Beta-amylase (BMY1) in Zea mays [P55005]

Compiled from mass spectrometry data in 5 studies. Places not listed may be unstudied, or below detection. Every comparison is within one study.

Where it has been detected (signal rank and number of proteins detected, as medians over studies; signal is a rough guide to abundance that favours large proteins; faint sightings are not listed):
- leaf (Zea mays with Bipolaris maydis) — no. 140 of 680 (1 study)
- leaf — no. 620 of 1500 (1 study)
- root — no. 990 of 1600 (2 studies, 560 to 1400)

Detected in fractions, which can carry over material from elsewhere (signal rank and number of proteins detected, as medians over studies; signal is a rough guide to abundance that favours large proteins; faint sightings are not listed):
- root apoplast, apoplastic fluid — no. 130 of 1200 (1 study)
- leaf, depleted of abundant proteins — no. 410 of 2100 (1 study)

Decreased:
- PEG osmotic stress vs control in tolerant line [leaves of popcorn maize seedlings of the osmotic-tolerant inbred line 1824-2]: 2.8-fold (n=3)
- PEG osmotic stress vs control in sensitive line [leaves of popcorn maize seedlings of the osmotic-sensitive inbred line 1877-3]: 4.4-fold (n=3)